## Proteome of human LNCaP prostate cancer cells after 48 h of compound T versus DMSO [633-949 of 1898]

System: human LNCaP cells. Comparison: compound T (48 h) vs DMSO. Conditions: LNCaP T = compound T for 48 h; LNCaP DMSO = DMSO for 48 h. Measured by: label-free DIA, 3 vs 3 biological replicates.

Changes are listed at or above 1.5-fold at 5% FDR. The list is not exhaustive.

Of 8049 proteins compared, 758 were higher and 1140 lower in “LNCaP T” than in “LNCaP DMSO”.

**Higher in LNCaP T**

| gene name | protein | factor | consistent replicates |
| --- | --- | --- | --- |
| PGRMC2 | Membrane-associated progesterone receptor component 2 | 1.8× | 3/3 |
| MFSD10 | Major facilitator superfamily domain-containing protein 10 | 1.8× | 3/3 |
| GPX8 | Probable glutathione peroxidase 8 | 1.8× | 3/3 |
| PTDSS2 | Phosphatidylserine synthase 2 | 1.8× | 3/3 |
| ABHD12 | Lysophosphatidylserine lipase ABHD12 | 1.8× | 3/3 |
| ERG28 | Ergosterol biosynthetic protein 28 homolog | 1.8× | 3/3 |
| CBLB | E3 ubiquitin-protein ligase CBL-B | 1.8× | 3/3 |
| PRELID3A | PRELI domain containing protein 3A | 1.8× | 3/3 |
| CHSY1 | Chondroitin sulfate synthase 1 | 1.8× | 3/3 |
| BSCL2 | Seipin | 1.8× | 3/3 |
| TLR3 | Toll-like receptor 3 | 1.8× | 3/3 |
| TRAM1 | Translocating chain-associated membrane protein 1 | 1.8× | 3/3 |
| ERLIN1 | Erlin-1 | 1.8× | 3/3 |
| CEPT1 | Choline/ethanolaminephosphotransferase 1 | 1.8× | 3/3 |
| ESRP1 | Epithelial splicing regulatory protein 1 | 1.8× | 3/3 |
| DHRS7B | Dehydrogenase/reductase SDR family member 7B | 1.8× | 3/3 |
| ERGIC2 | Endoplasmic reticulum-Golgi intermediate compartment protein 2 | 1.8× | 3/3 |
| CCDC90B | Coiled-coil domain-containing protein 90B, mitochondrial | 1.8× | 3/3 |
| TMEM276 | Transmembrane protein 276 | 1.8× | 3/3 |
| TXNRD1 | Thioredoxin reductase 1, cytoplasmic | 1.8× | 3/3 |
| SFXN2 | Sideroflexin-2 | 1.7× | 3/3 |
| CLN3 | Battenin | 1.7× | 3/3 |
| GDPD1 | Lysophospholipase D GDPD1 | 1.7× | 3/3 |
| TMTC2 | Protein O-mannosyl-transferase TMTC2 | 1.7× | 3/3 |
| ST3GAL4 | CMP-N-acetylneuraminate-beta-galactosamide-alpha-2,3-sialyltransferase 4 | 1.7× | 3/3 |
| MFSD3 | Major facilitator superfamily domain-containing protein 3 | 1.7× | 3/3 |
| ERO1A | ERO1-like protein alpha | 1.7× | 3/3 |
| KRT20 | Keratin, type I cytoskeletal 20 | 1.7× | 3/3 |
| DERL1 | Derlin-1 | 1.7× | 3/3 |
| UGT1A6 | UDP-glucuronosyltransferase 1A6 | 1.7× | 3/3 |
| AUH | Methylglutaconyl-CoA hydratase, mitochondrial | 1.7× | 3/3 |
| SLC11A2 | Natural resistance-associated macrophage protein 2 | 1.7× | 3/3 |
| CANX | Calnexin | 1.7× | 3/3 |
| KXD1 | KxDL motif-containing protein 1 | 1.7× | 3/3 |
| MYH7B | Myosin-7B | 1.7× | 3/3 |
| QPCTL | Glutaminyl-peptide cyclotransferase-like protein | 1.7× | 3/3 |
| ASPH | Aspartyl/asparaginyl beta-hydroxylase | 1.7× | 3/3 |
| RDH14 | Retinol dehydrogenase 14 | 1.7× | 3/3 |
| MACROH2A2 | Core histone macro-H2A.2 | 1.7× | 3/3 |
| NDRG1 | Protein NDRG1 | 1.7× | 3/3 |
| PIGL | N-acetylglucosaminyl-phosphatidylinositol de-N-acetylase | 1.7× | 3/3 |
| RFFL | E3 ubiquitin-protein ligase rififylin | 1.7× | 3/3 |
| YIPF2 | Protein YIPF2 | 1.7× | 3/3 |
| SLC25A21 | Mitochondrial 2-oxodicarboxylate carrier | 1.7× | 3/3 |
| DECR2 | Peroxisomal 2,4-dienoyl-CoA reductase [(3E)-enoyl-CoA-producing] | 1.7× | 3/3 |
| TMEM35B | Transmembrane protein 35B | 1.7× | 3/3 |
| DLD | Dihydrolipoyl dehydrogenase, mitochondrial | 1.7× | 3/3 |
| SEC22B | Vesicle-trafficking protein SEC22b | 1.7× | 3/3 |
| GPR180 | Integral membrane protein GPR180 | 1.7× | 3/3 |
| NUP210 | Nuclear pore membrane glycoprotein 210 | 1.7× | 3/3 |
| ITPR1 | Inositol 1,4,5-trisphosphate-gated calcium channel ITPR1 | 1.7× | 3/3 |
| TMEM205 | Transmembrane protein 205 | 1.7× | 3/3 |
| PPM1E | Protein phosphatase 1E | 1.7× | 3/3 |
| CRELD1 | Protein disulfide isomerase CRELD1 | 1.7× | 3/3 |
| ADCK5 | Uncharacterized aarF domain-containing protein kinase 5 | 1.7× | 3/3 |
| TRAK2 | Trafficking kinesin-binding protein 2 | 1.7× | 3/3 |
| PSEN2 | Presenilin-2 | 1.7× | 3/3 |
| MECP2 | Methyl-CpG-binding protein 2 | 1.7× | 3/3 |
| ERP44 | Endoplasmic reticulum resident protein 44 | 1.7× | 3/3 |
| CARHSP1 | Calcium-regulated heat-stable protein 1 | 1.7× | 3/3 |
| PEX14 | Peroxisomal membrane protein PEX14 | 1.7× | 3/3 |
| ACAT1 | Acetyl-CoA acetyltransferase, mitochondrial | 1.7× | 3/3 |
| TMEM97 | Sigma intracellular receptor 2 | 1.7× | 3/3 |
| MBTPS2 | Membrane-bound transcription factor site-2 protease | 1.7× | 3/3 |
| SLC30A7 | Zinc transporter 7 | 1.7× | 3/3 |
| SLC9A6 | Sodium/hydrogen exchanger 6 | 1.7× | 3/3 |
| COL18A1 | Collagen alpha-1(XVIII) chain | 1.7× | 3/3 |
| CYB5B | Cytochrome b5 type B | 1.7× | 3/3 |
| MRPL58 | Large ribosomal subunit protein mL62 | 1.7× | 3/3 |
| DECR1 | 2,4-dienoyl-CoA reductase [(3E)-enoyl-CoA-producing], mitochondrial | 1.7× | 3/3 |
| ECHS1 | Enoyl-CoA hydratase, mitochondrial | 1.7× | 3/3 |
| PCCA | Propionyl-CoA carboxylase alpha chain, mitochondrial | 1.7× | 3/3 |
| RCE1 | CAAX prenyl protease 2 | 1.7× | 3/3 |
| UGGT1 | UDP-glucose:glycoprotein glucosyltransferase 1 | 1.7× | 3/3 |
| B3GAT3 | Galactosylgalactosylxylosylprotein 3-beta-glucuronosyltransferase 3 | 1.7× | 3/3 |
| APOOL | MICOS complex subunit MIC27 | 1.7× | 3/3 |
| JMY | Junction-mediating and -regulatory protein | 1.7× | 3/3 |
| PCYOX1 | Prenylcysteine oxidase 1 | 1.7× | 3/3 |
| PEX3 | Peroxisomal biogenesis factor 3 | 1.7× | 3/3 |
| GDAP1 | Ganglioside-induced differentiation-associated protein 1 | 1.7× | 3/3 |
| CLCN3 | H(+)/Cl(-) exchange transporter 3 | 1.7× | 3/3 |
| ZDHHC7 | Palmitoyltransferase ZDHHC7 | 1.7× | 3/3 |
| ATP6V0A2 | V-type proton ATPase 116 kDa subunit a 2 | 1.7× | 3/3 |
| COMTD1 | Catechol O-methyltransferase domain-containing protein 1 | 1.7× | 3/3 |
| TMEM41B | Transmembrane protein 41B | 1.7× | 3/3 |
| ANKH | Mineralization regulator ANKH | 1.7× | 3/3 |
| SLC10A7 | Sodium/bile acid cotransporter 7 | 1.7× | 3/3 |
| FKTN | Ribitol-5-phosphate transferase FKTN | 1.7× | 3/3 |
| GPX1 | Glutathione peroxidase 1 | 1.7× | 3/3 |
| DGKE | Diacylglycerol kinase epsilon | 1.7× | 3/3 |
| RAB4B | Ras-related protein Rab-4B | 1.7× | 3/3 |
| MOSPD2 | Motile sperm domain-containing protein 2 | 1.7× | 3/3 |
| CPT1A | Carnitine O-palmitoyltransferase 1, liver isoform | 1.7× | 3/3 |
| ABCD3 | ATP-binding cassette sub-family D member 3 | 1.7× | 3/3 |
| MLEC | Malectin | 1.7× | 3/3 |
| MANBA | Beta-mannosidase | 1.7× | 3/3 |
| HIBADH | 3-hydroxyisobutyrate dehydrogenase, mitochondrial | 1.7× | 3/3 |
| ACOX1 | Peroxisomal acyl-coenzyme A oxidase 1 | 1.7× | 3/3 |
| GDE1 | Glycerophosphodiester phosphodiesterase 1 | 1.7× | 3/3 |
| ACAD9 | Complex I assembly factor ACAD9, mitochondrial | 1.7× | 3/3 |
| ACOX2 | Peroxisomal acyl-coenzyme A oxidase 2 | 1.7× | 3/3 |
| SGPL1 | Sphingosine-1-phosphate lyase 1 | 1.7× | 3/3 |
| CAT | Catalase | 1.7× | 3/3 |
| ALG9 | Alpha-1,2-mannosyltransferase ALG9 | 1.7× | 3/3 |
| TMTC3 | Protein O-mannosyl-transferase TMTC3 | 1.7× | 3/3 |
| HEXB | Beta-hexosaminidase subunit beta | 1.7× | 3/3 |
| CCNYL1 | Cyclin-Y-like protein 1 | 1.7× | 3/3 |
| DIPK1A | Divergent protein kinase domain 1A | 1.7× | 3/3 |
| CCNL1 | Cyclin-L1 | 1.7× | 3/3 |
| ECH1 | Delta(3,5)-Delta(2,4)-dienoyl-CoA isomerase, mitochondrial | 1.7× | 3/3 |
| DPM1 | Dolichol-phosphate mannosyltransferase subunit 1 | 1.7× | 3/3 |
| ABHD10 | Palmitoyl-protein thioesterase ABHD10, mitochondrial | 1.7× | 3/3 |
| ALG6 | Dolichyl pyrophosphate Man9GlcNAc2 alpha-1,3-glucosyltransferase | 1.7× | 3/3 |
| TMEM230 | Transmembrane protein 230 | 1.7× | 3/3 |
| GLUD1 | Glutamate dehydrogenase 1, mitochondrial | 1.7× | 3/3 |
| B3GALNT2 | UDP-GalNAc:beta-1,3-N-acetylgalactosaminyltransferase 2 | 1.7× | 3/3 |
| NHP2 | H/ACA ribonucleoprotein complex subunit 2 | 1.7× | 3/3 |
| SNX21 | Sorting nexin-21 | 1.7× | 2/2 |
| SCO1 | Protein SCO1 homolog, mitochondrial | 1.7× | 3/3 |
| FDXR | NADPH:adrenodoxin oxidoreductase, mitochondrial | 1.7× | 3/3 |
| RUSF1 | RUS family member 1 | 1.7× | 3/3 |
| MYL10 | Myosin light chain 10 | 1.7× | 3/3 |
| FAF2 | FAS-associated factor 2 | 1.7× | 3/3 |
| SSR4 | Translocon-associated protein subunit delta | 1.7× | 3/3 |
| TMED9 | Transmembrane emp24 domain-containing protein 9 | 1.7× | 3/3 |
| THRAP3 | Thyroid hormone receptor-associated protein 3 | 1.7× | 3/3 |
| HEXA | Beta-hexosaminidase subunit alpha | 1.7× | 3/3 |
| FAM20B | Glycosaminoglycan xylosylkinase | 1.7× | 3/3 |
| ENOX2 | Ecto-NOX disulfide-thiol exchanger 2 | 1.7× | 3/3 |
| TP53 | Cellular tumor antigen p53 | 1.7× | 3/3 |
| ENPP5 | Ectonucleotide pyrophosphatase/phosphodiesterase family member 5 | 1.7× | 3/3 |
| FAM169A | Soluble lamin-associated protein of 75 kDa | 1.7× | 3/3 |
| SARS2 | Serine--tRNA ligase, mitochondrial | 1.7× | 3/3 |
| MT-ATP8 | ATP synthase F(0) complex subunit 8 | 1.7× | 3/3 |
| LMNA | Prelamin-A/C | 1.6× | 3/3 |
| SGMS1 | Phosphatidylcholine:ceramide cholinephosphotransferase 1 | 1.6× | 3/3 |
| CDS2 | Phosphatidate cytidylyltransferase 2 | 1.6× | 3/3 |
| NAT14 | Probable N-acetyltransferase 14 | 1.6× | 2/2 |
| LEMD2 | LEM domain-containing protein 2 | 1.6× | 3/3 |
| XPC | DNA repair protein complementing XP-C cells | 1.6× | 3/3 |
| RETREG2 | Reticulophagy regulator 2 | 1.6× | 3/3 |
| SELENOM | Selenoprotein M | 1.6× | 3/3 |
| HACL1 | 2-hydroxyacyl-CoA lyase 1 | 1.6× | 3/3 |
| SFXN1 | Sideroflexin-1 | 1.6× | 3/3 |
| SLC25A12 | Electrogenic aspartate/glutamate antiporter SLC25A12, mitochondrial | 1.6× | 3/3 |
| GCDH | Glutaryl-CoA dehydrogenase, mitochondrial | 1.6× | 3/3 |
| STX3 | Syntaxin-3 | 1.6× | 3/3 |
| GATD3 | Glutamine amidotransferase-like class 1 domain-containing protein 3, mitochondrial | 1.6× | 3/3 |
| HACD3 | Very-long-chain (3R)-3-hydroxyacyl-CoA dehydratase 3 | 1.6× | 3/3 |
| B4GALT3 | Beta-1,4-galactosyltransferase 3 | 1.6× | 3/3 |
| DNAJC10 | DnaJ homolog subfamily C member 10 | 1.6× | 3/3 |
| PRKCA | Protein kinase C alpha type | 1.6× | 3/3 |
| TAPT1 | Transmembrane anterior posterior transformation protein 1 homolog | 1.6× | 3/3 |
| IRF6 | Interferon regulatory factor 6 | 1.6× | 3/3 |
| SGPP1 | Sphingosine-1-phosphate phosphatase 1 | 1.6× | 3/3 |
| MTCH2 | Mitochondrial carrier homolog 2 | 1.6× | 3/3 |
| SSR1 | Translocon-associated protein subunit alpha | 1.6× | 3/3 |
| MCEE | Methylmalonyl-CoA epimerase, mitochondrial | 1.6× | 3/3 |

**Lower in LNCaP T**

| gene | protein | factor | consistent replicates |
| --- | --- | --- | --- |
| BUB1B | Mitotic checkpoint serine/threonine-protein kinase BUB1 beta | 2.5× | 3/3 |
| PRIMPOL | DNA-directed primase/polymerase protein | 2.5× | 2/2 |
| RMI1 | RecQ-mediated genome instability protein 1 | 2.5× | 3/3 |
| MACIR | Macrophage immunometabolism regulator | 2.5× | 3/3 |
| MANSC1 | MANSC domain-containing protein 1 | 2.5× | 3/3 |
| CCDC32 | Coiled-coil domain-containing protein 32 | 2.5× | 3/3 |
| KLK3 | Prostate-specific antigen | 2.5× | 3/3 |
| CTNNAL1 | Alpha-catulin | 2.5× | 3/3 |
| CIT | Citron Rho-interacting kinase | 2.5× | 3/3 |
| PTPN18 | Tyrosine-protein phosphatase non-receptor type 18 | 2.5× | 3/3 |
| FBXW11 | F-box/WD repeat-containing protein 11 | 2.5× | 3/3 |
| FNIP1 | Folliculin-interacting protein 1 | 2.5× | 3/3 |
| LDB1 | LIM domain-binding protein 1 | 2.5× | 3/3 |
| MCMBP | Mini-chromosome maintenance complex-binding protein | 2.5× | 3/3 |
| FPGS | Folylpolyglutamate synthase, mitochondrial | 2.5× | 3/3 |
| MTG2 | Mitochondrial ribosome-associated GTPase 2 | 2.5× | 3/3 |
| CCDC85B | Coiled-coil domain-containing protein 85B | 2.5× | 3/3 |
| EHF | ETS homologous factor | 2.5× | 3/3 |
| ANAPC11 | Anaphase-promoting complex subunit 11 | 2.5× | 3/3 |
| SEMA4B | Semaphorin-4B | 2.5× | 3/3 |
| NETO1 | Neuropilin and tolloid-like protein 1 | 2.5× | 3/3 |
| ZNF3 | Zinc finger protein 3 | 2.4× | 2/2 |
| MTERF2 | Transcription termination factor 2, mitochondrial | 2.4× | 3/3 |
| ZNHIT3 | Zinc finger HIT domain-containing protein 3 | 2.4× | 3/3 |
| GNA13 | Guanine nucleotide-binding protein subunit alpha-13 | 2.4× | 3/3 |
| TMEM161A | Transmembrane protein 161A | 2.4× | 3/3 |
| EFNB2 | Ephrin-B2 | 2.4× | 3/3 |
| FLCN | Folliculin | 2.4× | 3/3 |
| ACKR3 | Atypical chemokine receptor 3 | 2.4× | 3/3 |
| BUD23 | 18S rRNA (guanine-N(7))-methyltransferase | 2.4× | 3/3 |
| SBNO1 | Protein strawberry notch homolog 1 | 2.4× | 3/3 |
| ARMC5 | Armadillo repeat-containing protein 5 | 2.4× | 3/3 |
| ASB6 | Ankyrin repeat and SOCS box protein 6 | 2.4× | 3/3 |
| KDM5C | Lysine-specific demethylase 5C | 2.4× | 3/3 |
| BRCA1 | Breast cancer type 1 susceptibility protein | 2.4× | 3/3 |
| MLF2 | Myeloid leukemia factor 2 | 2.4× | 3/3 |
| UQCC6 | Ubiquinol-cytochrome c reductase complex assembly factor 6 | 2.4× | 3/3 |
| NDC80 | Kinetochore protein NDC80 homolog | 2.4× | 3/3 |
| TEP1 | Telomerase protein component 1 | 2.4× | 3/3 |
| FOXP4 | Forkhead box protein P4 | 2.4× | 3/3 |
| DCLRE1A | DNA cross-link repair 1A protein | 2.4× | 2/2 |
| MMP15 | Matrix metalloproteinase-15 | 2.4× | 3/3 |
| UBE2A | Ubiquitin-conjugating enzyme E2 A | 2.4× | 3/3 |
| ATAD2 | ATPase family AAA domain-containing protein 2 | 2.4× | 3/3 |
| SSNA1 | Microtubule nucleation factor SSNA1 | 2.4× | 3/3 |
| BCHE | Cholinesterase | 2.4× | 3/3 |
| PREPL | Prolyl endopeptidase-like | 2.4× | 3/3 |
| SDHAF3 | Succinate dehydrogenase assembly factor 3, mitochondrial | 2.4× | 3/3 |
| UQCR11 | Cytochrome b-c1 complex subunit 10 | 2.4× | 3/3 |
| ATF7IP | Activating transcription factor 7-interacting protein 1 | 2.4× | 3/3 |
| ELF2 | ETS-related transcription factor Elf-2 | 2.4× | 3/3 |
| ZNF552 | Zinc finger protein 552 | 2.4× | 3/3 |
| TNRC18 | Trinucleotide repeat-containing gene 18 protein | 2.4× | 3/3 |
| TELO2 | Telomere length regulation protein TEL2 homolog | 2.4× | 3/3 |
| TMEM59 | Transmembrane protein 59 | 2.4× | 3/3 |
| WDR90 | WD repeat-containing protein 90 | 2.4× | 3/3 |
| TSR2 | Pre-rRNA-processing protein TSR2 homolog | 2.4× | 3/3 |
| CASP2 | Caspase-2 | 2.4× | 3/3 |
| KLHL11 | Kelch-like protein 11 | 2.4× | 3/3 |
| CYP51A1 | Lanosterol 14-alpha demethylase | 2.4× | 3/3 |
| C9orf78 | Splicing factor C9orf78 | 2.4× | 3/3 |
| OMA1 | Metalloendopeptidase OMA1, mitochondrial | 2.4× | 3/3 |
| ZNF823 | Zinc finger protein 823 | 2.4× | 3/3 |
| CDC42EP4 | Cdc42 effector protein 4 | 2.3× | 3/3 |
| MKLN1 | Muskelin | 2.3× | 3/3 |
| XPO6 | Exportin-6 | 2.3× | 3/3 |
| RECQL4 | ATP-dependent DNA helicase Q4 | 2.3× | 3/3 |
| USP9Y | Ubiquitin carboxyl-terminal hydrolase 9Y | 2.3× | 3/3 |
| RTF2 | Replication termination factor 2 | 2.3× | 3/3 |
| HLA-C | HLA class I histocompatibility antigen, C alpha chain | 2.3× | 3/3 |
| TRIM26 | Tripartite motif-containing protein 26 | 2.3× | 3/3 |
| XRCC3 | DNA repair protein XRCC3 | 2.3× | 3/3 |
| APLP2 | Amyloid beta precursor like protein 2 | 2.3× | 3/3 |
| COA4 | Cytochrome c oxidase assembly factor 4 homolog, mitochondrial | 2.3× | 3/3 |
| P4HTM | Transmembrane prolyl 4-hydroxylase | 2.3× | 3/3 |
| CHD6 | Chromodomain-helicase-DNA-binding protein 6 | 2.3× | 3/3 |
| CDCA5 | Sororin | 2.3× | 3/3 |
| SDF4 | 45 kDa calcium-binding protein | 2.3× | 3/3 |
| HPR | Haptoglobin-related protein | 2.3× | 2/2 |
| SKA3 | Spindle and kinetochore-associated protein 3 | 2.3× | 3/3 |
| IGFBP2 | Insulin-like growth factor-binding protein 2 | 2.3× | 3/3 |
| ARNT | Aryl hydrocarbon receptor nuclear translocator | 2.3× | 3/3 |
| FIGNL1 | Fidgetin-like protein 1 | 2.3× | 3/3 |
| CBX2 | Chromobox protein homolog 2 | 2.3× | 2/2 |
| TIGD1 | Tigger transposable element-derived protein 1 | 2.3× | 3/3 |
| GPR158 | Metabotropic glycine receptor | 2.3× | 3/3 |
| UAP1 | UDP-N-acetylhexosamine pyrophosphorylase | 2.3× | 3/3 |
| PROCR | Endothelial protein C receptor | 2.3× | 2/2 |
| GEN1 | Flap endonuclease GEN homolog 1 | 2.3× | 3/3 |
| SPAG5 | Sperm-associated antigen 5 | 2.3× | 3/3 |
| APBA2 | Amyloid-beta A4 precursor protein-binding family A member 2 | 2.3× | 3/3 |
| CDK5RAP1 | Mitochondrial tRNA methylthiotransferase CDK5RAP1 | 2.3× | 3/3 |
| DYNC2LI1 | Cytoplasmic dynein 2 light intermediate chain 1 | 2.3× | 2/2 |
| ZFAND3 | AN1-type zinc finger protein 3 | 2.3× | 2/2 |
| TMBIM6 | Bax inhibitor 1 | 2.3× | 2/2 |
| CSDE1 | Cold shock domain-containing protein E1 | 2.3× | 3/3 |
| TRIM5 | Tripartite motif-containing protein 5 | 2.3× | 3/3 |
| RALGDS | Ral guanine nucleotide dissociation stimulator | 2.3× | 3/3 |
| POLR2L | DNA-directed RNA polymerases I, II, and III subunit RPABC5 | 2.3× | 3/3 |
| SQLE | Squalene monooxygenase | 2.3× | 3/3 |
| HSPA2 | Heat shock-related 70 kDa protein 2 | 2.3× | 2/2 |
| GRB10 | Growth factor receptor-bound protein 10 | 2.3× | 3/3 |
| ZNF385A | Zinc finger protein 385A | 2.3× | 3/3 |
| PPP4R3B | Serine/threonine-protein phosphatase 4 regulatory subunit 3B | 2.3× | 3/3 |
| IRF2BP2 | Interferon regulatory factor 2-binding protein 2 | 2.3× | 3/3 |
| FYTTD1 | UAP56-interacting factor | 2.2× | 3/3 |
| VHL | von Hippel-Lindau disease tumor suppressor | 2.2× | 3/3 |
| CXADR | Coxsackievirus and adenovirus receptor | 2.2× | 3/3 |
| RASSF3 | Ras association domain-containing protein 3 | 2.2× | 3/3 |
| CHAF1A | Chromatin assembly factor 1 subunit A | 2.2× | 3/3 |
| RNF149 | E3 ubiquitin-protein ligase RNF149 | 2.2× | 3/3 |
| RLF | Zinc finger protein Rlf | 2.2× | 3/3 |
| CDC123 | Translation initiation factor eIF2 assembly protein | 2.2× | 3/3 |
| RIF1 | Telomere-associated protein RIF1 | 2.2× | 3/3 |
| FYCO1 | FYVE and coiled-coil domain-containing protein 1 | 2.2× | 3/3 |
| NUF2 | Kinetochore protein Nuf2 | 2.2× | 3/3 |
| CAPRIN1 | Caprin-1 | 2.2× | 3/3 |
| CBX6 | Chromobox protein homolog 6 | 2.2× | 3/3 |
| SNUPN | Snurportin-1 | 2.2× | 3/3 |
| FBH1 | F-box DNA helicase 1 | 2.2× | 2/2 |
| CCDC85C | Coiled-coil domain-containing protein 85C | 2.2× | 3/3 |
| NUMBL | Numb-like protein | 2.2× | 2/2 |
| CDK2 | Cyclin-dependent kinase 2 | 2.2× | 3/3 |
| FBXO21 | F-box only protein 21 | 2.2× | 3/3 |
| SFMBT1 | Scm-like with four MBT domains protein 1 | 2.2× | 3/3 |
| ZFYVE21 | Zinc finger FYVE domain-containing protein 21 | 2.2× | 3/3 |
| POMK | Protein O-mannose kinase | 2.2× | 3/3 |
| SUMO3 | Small ubiquitin-related modifier 3 | 2.2× | 3/3 |
| STAP2 | Signal-transducing adaptor protein 2 | 2.2× | 3/3 |
| GLCCI1 | Glucocorticoid-induced transcript 1 protein | 2.2× | 3/3 |
| NACC2 | Nucleus accumbens-associated protein 2 | 2.2× | 3/3 |
| ZC3H10 | Zinc finger CCCH domain-containing protein 10 | 2.2× | 3/3 |
| PTPRS | Receptor-type tyrosine-protein phosphatase S | 2.2× | 3/3 |
| NUDT16L1 | Tudor-interacting repair regulator protein | 2.2× | 3/3 |
| ATXN7L3B | Ataxin-7-like protein 3B | 2.2× | 3/3 |
| ZNF281 | Zinc finger protein 281 | 2.2× | 3/3 |
| TROAP | Tastin | 2.2× | 3/3 |
| WSB2 | WD repeat and SOCS box-containing protein 2 | 2.2× | 3/3 |
| GLRX2 | Glutaredoxin-2, mitochondrial | 2.2× | 3/3 |
| FOXRED2 | FAD-dependent oxidoreductase domain-containing protein 2 | 2.2× | 3/3 |
| ZC3H7A | Zinc finger CCCH domain-containing protein 7A | 2.2× | 3/3 |
| RXRB | Retinoic acid receptor RXR-beta | 2.2× | 3/3 |
| CHAF1B | Chromatin assembly factor 1 subunit B | 2.2× | 3/3 |
| SASS6 | Spindle assembly abnormal protein 6 homolog | 2.2× | 3/3 |
| TTC12 | Tetratricopeptide repeat protein 12 | 2.2× | 3/3 |
| HLTF | Helicase-like transcription factor | 2.1× | 3/3 |
| BARD1 | BRCA1-associated RING domain protein 1 | 2.1× | 3/3 |
| PANK3 | Pantothenate kinase 3 | 2.1× | 3/3 |
| SUMO1 | Small ubiquitin-related modifier 1 | 2.1× | 3/3 |
| TNK1 | Non-receptor tyrosine-protein kinase TNK1 | 2.1× | 3/3 |
| KCTD15 | BTB/POZ domain-containing protein KCTD15 | 2.1× | 3/3 |
| BRF1 | Transcription factor IIIB 90 kDa subunit | 2.1× | 2/2 |
| STEAP1 | STEAP1 protein | 2.1× | 3/3 |
| FAAP100 | Fanconi anemia core complex-associated protein 100 | 2.1× | 3/3 |
| KIF15 | Kinesin-like protein KIF15 | 2.1× | 3/3 |
| DMAC2 | Distal membrane-arm assembly complex protein 2 | 2.1× | 3/3 |
| FAM110A | Protein FAM110A | 2.1× | 3/3 |
| ZNF66 | Zinc finger protein 66 | 2.1× | 2/2 |
| STAT2 | Signal transducer and activator of transcription 2 | 2.1× | 3/3 |